Title: Tropomodulin-1 (Tmod1), Mus musculus [P49813]

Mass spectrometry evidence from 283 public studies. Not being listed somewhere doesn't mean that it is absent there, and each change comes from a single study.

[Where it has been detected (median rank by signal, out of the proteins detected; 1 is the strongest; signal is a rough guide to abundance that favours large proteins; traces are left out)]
- muscle-tendon junction: #230 of 3400 (1 study)
- heart infarct border zone: #260 of 2900 (1 study)
- heart: #310 of 3400 (34 studies, middle half 240 to 460)
- muscle: #330 of 3500 (3 studies, 330 to 490)
- cardiomyocytes: #230 of 1600 (4 studies, 53 to 530)
- quadriceps muscle: #320 of 3100 (3 studies, 210 to 1400)
- lens fiber cells: #280 of 2300 (1 study)
- skeletal muscle: #340 of 3300 (15 studies, middle half 270 to 490)
- left ventricle: #450 of 4700 (6 studies, 330 to 1500)
- tendon: #370 of 3000 (2 studies, 310 to 430)
- heart left ventricle: #340 of 2200 (7 studies, 260 to 1100)
- tibialis anterior muscle: #320 of 1900 (4 studies, 160 to 530)
- gastrocnemius muscle: #370 of 2300 (6 studies, 230 to 530)
- right ventricle: #590 of 4800 (4 studies, 330 to 1300)
- reticulocytes: #380 of 2000 (1 study)
- skeletal muscle fibers: #340 of 1500 (3 studies, 220 to 420)
- right atrium: #680 of 5500 (2 studies, 640 to 720)
- frontal cortex: #690 of 5400 (2 studies, 590 to 790)
- soleus muscle: #580 of 3300 (8 studies, middle half 490 to 770)
- lung: #850 of 5700 (19 studies, middle half 620 to 1200)
- diaphragm: #930 of 6100 (1 study)
- extensor digitorum longus muscle: #700 of 3400 (2 studies)
- left atrium: #880 of 5300 (2 studies, 630 to 1100)
- triceps brachii muscle: #590 of 2000 (1 study)
- cardiac outflow tract: #1100 of 6200 (1 study)
- bone marrow-derived macrophages: #1200 of 6300 (3 studies, 1200 to 4300)
- dentate gyrus: #1100 of 4700 (1 study)
- intestinal crypt (Paneth cell-enriched): #510 of 1000 (1 study)
- olfactory bulb: #980 of 3600 (3 studies, 820 to 1700)
- intestinal smooth muscle: #510 of 960 (1 study)
- peripheral nerve: #980 of 2900 (1 study)
- aortic root: #910 of 2400 (1 study)
- striatum: #1400 of 5700 (7 studies, 1000 to 1500)
- dorsal root ganglion: #1700 of 7900 (3 studies, 1300 to 2400)
- lung tumor: #1500 of 5500 (1 study)
- thoracic aorta: #1900 of 7900 (1 study)
- C2C12 myotubes: #1300 of 3600 (3 studies, 740 to 2000)
- cortex: #1800 of 5400 (2 studies, 1700 to 2000)
- flexor digitorum brevis muscle: #1000 of 1700 (1 study)
- cerebral cortex: #2000 of 6300 (11 studies, middle half 1700 to 2000)
- sciatic nerve: #1900 of 5500 (6 studies, 680 to 2900)
- spleen: #2300 of 8100 (7 studies, 1200 to 4000)
- blood basophils: #1600 of 3700 (1 study)
- rectus femoris muscle: #1400 of 2700 (1 study)
- nucleus accumbens: #1200 of 1900 (3 studies, 960 to 1200)
- prefrontal cortex: #2000 of 5600 (4 studies, 1500 to 2700)
- brain: #2000 of 5200 (34 studies, middle half 1600 to 2600)
- BV-2 cells: #2500 of 7100 (2 studies, 2400 to 2600)
- dorsal root ganglion macrophages: #1300 of 1900 (1 study)
- femur: #2400 of 6200 (1 study)
- aorta: #2100 of 4400 (3 studies, 1800 to 3100)
- bone marrow: #2900 of 7600 (2 studies, 2800 to 3000)
- hippocampus: #2400 of 5100 (26 studies, middle half 2100 to 2800)
- pelvis: #2600 of 6100 (1 study)
- cerebellum: #2700 of 6300 (6 studies, 1400 to 4100)
- astrocytes: #2800 of 6800 (2 studies, 1700 to 4000)
- alveolar type 2 cells: #2100 of 3700 (1 study)
- dentate gyrus granule cell layer: #2100 of 3700 (1 study)
- B16 cells: #2600 of 5600 (1 study)
- blood myeloid cells: #2700 of 6000 (1 study)
- large intestine: #3000 of 7300 (1 study)
- colon: #3100 of 7500 (5 studies, 620 to 4100)
- subcutaneous white adipose tissue: #2800 of 6100 (3 studies, 1800 to 4200)
- cultured hippocampal neurons: #2500 of 4400 (1 study)
- kidney: #3400 of 8200 (2 studies, 3200 to 3600)
- forearm bone: #3100 of 6400 (1 study)
- immortalized bone marrow-derived macrophages: #3100 of 6300 (1 study)
- liver: #3600 of 7900 (5 studies, 3300 to 5200)
- subcutaneous adipose tissue: #3300 of 6200 (2 studies, 640 to 5900)
- cortical neurons: #3900 of 8600 (1 study)
- brain endothelial cells: #3200 of 5800 (2 studies, 2900 to 3500)
- primary neurons: #4100 of 9200 (1 study)
- embryonic fibroblasts: #3800 of 7800 (2 studies, 2100 to 5500)
- brown adipose tissue: #2900 of 4700 (3 studies, 2400 to 3100)
- primary myoblasts: #3300 of 6000 (1 study)
- preosteoclasts: #3200 of 5600 (1 study)
- small intestine: #3200 of 5200 (1 study)
- forebrain: #3800 of 7600 (1 study)
- pancreatic islets: #4100 of 8500 (2 studies, 3900 to 4300)
- cultured microglia: #3700 of 7000 (1 study)
- retina: #3600 of 6100 (2 studies, 2600 to 4500)
- visceral adipose tissue: #3700 of 6300 (2 studies, 1200 to 6100)
- B16-F10 cells: #4000 of 7400 (1 study)
- gonadal adipose tissue: #3800 of 6400 (1 study)
- intestine: #4300 of 7800 (2 studies)
- thalamus: #4600 of 8800 (1 study)
- adipose tissue: #4000 of 6500 (1 study)
- epididymal white adipose tissue: #4100 of 6700 (2 studies, 3400 to 4800)
- stomach: #4600 of 7400 (2 studies, 4000 to 5200)
- hippocampal neurons: #4700 of 7300 (2 studies, 4400 to 4900)
- IMG microglial cells: #4800 of 7700 (2 studies)
- MIN6 cells: #5000 of 8300 (1 study)
- spinal cord stem cell cultures: #5100 of 7700 (1 study)

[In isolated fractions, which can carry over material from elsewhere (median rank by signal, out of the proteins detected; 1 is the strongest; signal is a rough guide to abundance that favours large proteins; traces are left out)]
- skeletal muscle, insoluble fraction: #150 of 1800 (1 study)
- skeletal muscle, myofibrillar fraction: #210 of 1100 (1 study)
- lung, nuclear extract: #660 of 7400 (1 study)
- lung, insoluble fraction: #400 of 2000 (1 study)
- heart, decellularized extracellular matrix: #480 of 2600 (1 study)
- heart, mitochondria: #530 of 2500 (2 studies, 180 to 880)
- cerebral cortex, synaptosomes: #1100 of 8100 (1 study)
- hippocampus, synaptosomes: #1200 of 6600 (2 studies, 720 to 1600)
- spinal cord, insoluble fraction: #900 of 3800 (1 study)
- MH-S cells, extracellular vesicles: #960 of 4300 (1 study)
- cerebral cortex, cytosol: #1400 of 8200 (1 study)
- prefrontal cortex, synaptic membranes: #880 of 3100 (1 study)
- cerebral cortex, synaptoneurosomes: #1600 of 8600 (1 study)
- striatum, synaptosomes: #1500 of 7800 (1 study)
- hippocampus, cytosol: #1600 of 7800 (1 study)

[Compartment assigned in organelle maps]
- actin cytoskeleton: tibialis anterior muscle

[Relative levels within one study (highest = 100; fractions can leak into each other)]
- skeletal muscle 100, muscle-tendon junction 90, tendon 35
- BV-2 cells 100, cultured microglia 51, microglia 11
- brain 100, kidney 38, liver 37
- heart 100, skeletal muscle 59, lung 17, brain 7, down to liver 2
- sciatic nerve 100, dorsal root ganglion 54, dorsal spinal cord 24, paw skin 11
- frontal cortex 100, olfactory bulb 91, hippocampus 53, cerebellum 43, down to tectum 16

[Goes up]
- membrane fraction of bone marrow cells from INR leukemic mice co-cultured with bone marrow endothelial cells | Compound 27 Elovl1 inhibitor (7 days) vs vehicle | 2x (n=3)
- interscapular brown adipose tissue of mice | high-fat diet vs normal chow diet | 1.6x (n=4)
- corpus callosum of mice | lysolecithin lesion at 7 dpi vs no injection | 1.9x (n=4)
- epididymal visceral white adipose tissue of mice | 8 weeks high-fat diet vs 8 weeks regular chow | 3.3x (n=5)
- epididymal visceral white adipose tissue of mice | 4 weeks high-fat diet then 4 weeks chow vs 8 weeks regular chow | 2.7x (n=5)
- primary myoblasts isolated from mouse gastrocnemius muscle and expanded in culture | ERK inhibitor (24 h) vs DMSO | 28x (n=3)
- subcutaneous white adipose tissue of adult male C57BL/6 mice | high-fat diet in low responders vs control diet | 1.8x (n=5)

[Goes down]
- biceps femoris muscle of young mice | voluntary wheel running vs sedentary, male mice at ZT4 | 1.5x (n=3)
- tibial bone marrow of adult male C57BL/6JCrl mice | adenine-induced chronic kidney disease vs control diet, both vehicle-treated | 1.8x (n=5)
- cochleae of male BALB/c mice vs cochleae of adult male BALB/c mice | neonatal vs normal-hearing adult | 2.6x (n=3)
- gastrocnemius muscle of adult male mice | COX10 knockout vs wild type | 2x (n=3)
- ultrapure mitochondria isolated from hearts of 17-week-old mice | Ssbp1 knockout vs control | 3.2x (n=5)
- heart of young mice | cardiac-specific Cox10 knockout vs wild type | 1.6x (n=5)
- NP-40 soluble fraction of left ventricles of 14-17 week old mice | Rbm20 R636Q knock-in vs wild type | 1.6x (n=6)
- immortalized adult-derived mouse microglial (IMG) cells | LPS (24 h) vs untreated, in wild type cells | 1.5x (n=3)
- immortalized adult-derived mouse microglial (IMG) cells | LPS (24 h) vs untreated, in Kdm5b knockout cells | 1.7x (n=3)
- immortalized bone-marrow-derived macrophages from mice | Pam3CSK4 priming then transfected Kdo2-lipid A vs untreated | quantified only in Untreated (n=3)
- immortalized bone-marrow-derived macrophages from mice | Pam3CSK4 priming then transfected lipid IVa vs untreated | 4x (n=3)
- Lin-negative leukemia stem cells sorted from spleens of leukemic mice | Slc6a6 (TauT) knockout vs wild type | 2.7x (n=5)
- livers of adult female mice after 24 h fasting | hepatocyte Tsc1 knockout with RagA GTP vs wild type | 1.7x (n=4)
- lung tissue of mice | bleomycin-induced fibrosis at day 28 vs healthy day 0 | 1.8x (n=4)
- lung tissue of mice | bleomycin vs saline, in Vcan heterozygous mice | 2.5x (n=3)
- lung of adult C57BL/6J mice | bleomycin (21 days) vs PBS, in wild type | 1.5x (n=3)
- spleen of C57BL/6J mice | 4 weeks vs 1 week of age | 2x (n=10)
- superior mesenteric artery of 14-week-old mice | smooth muscle-specific LRP1 knockout vs wild type | 2x (n=4)

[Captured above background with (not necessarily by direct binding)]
- co-immunoprecipitates from cultured mouse hippocampal neurons (DIV 20) | alpha-adducin pull-down vs control IgG | quantified only in adducin bait (n=2)
- streptavidin pull-downs from L3-L5 dorsal root ganglia of adult mice fed biotin water | Advillin-Cre TurboID vs Cre-negative control, both given biotin water | 8.2x (n=8)
- anti-FLAG pull-downs from mouse embryonic fibroblasts | HDAC1-FLAG pull-down vs control pull-down | quantified only in HDAC1-FLAG (n=4)
- streptavidin pull-downs from plantar paw skin of adult mice fed biotin water | Advillin-Cre TurboID vs Cre-negative control, both given biotin water | quantified only in TurboID peripheral terminals (n=9)
- pull-downs with biotinylated peptides from sciatic nerve axoplasm of mice | R3 peptide pull-down vs A3 control peptide pull-down | quantified only in R3 peptide (n=3)
- pull-downs with biotinylated peptides from sciatic nerve axoplasm of mice | R4 peptide pull-down vs N4 control peptide pull-down | quantified only in R4 peptide (n=3)

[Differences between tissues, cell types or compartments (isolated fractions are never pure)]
- Mus musculus synaptic membranes | cerebellum vs hippocampus, males | 2x lower (n=4)
- Mus musculus | cerebellum vs frontal cortex | 2.3x lower (n=8)
- Mus musculus | dentate gyrus granule cells vs CA pyramidal cells | 2.9x higher (n=2)
- Mus musculus | dorsal spinal cord vs dorsal root ganglia | 2.3x lower (n=6)
- Mus musculus | hippocampus vs cerebral cortex | 1.6x lower (n=16)
- Mus musculus | kidney vs brain | 2.7x lower (n=2)
- Mus musculus | liver vs brain | 2.7x lower (n=2)
- Mus musculus membranes | lung vs liver | 16x higher (n=3)
- Mus musculus nuclear extract | lung vs liver, ZT7 | quantified only in Lung ZT7 (n=3)
- Mus musculus nuclear extract | lung vs liver, ZT10 | quantified only in Lung ZT10 (n=3)
- heart tissue of mice | right atrium vs right ventricle | 2.6x higher (n=3)
- myosin-heavy-chain-immunolabeled, laser-microdissected skeletal muscle fibers from soleus and tibialis anterior of wild-type mice | type IIb vs type I fibers | 3.7x higher (n=15)
- myosin-heavy-chain-immunolabeled, laser-microdissected skeletal muscle fibers from soleus and tibialis anterior of wild-type mice | type IIx vs type IIb fibers | 2.7x lower (n=13)
- soleus muscle of mice, dissected into parts | tendon vs central muscle | 2.9x lower (n=4)
- soleus muscle of mice, dissected into parts | tendon vs muscle-tendon junction | 2.6x lower (n=4)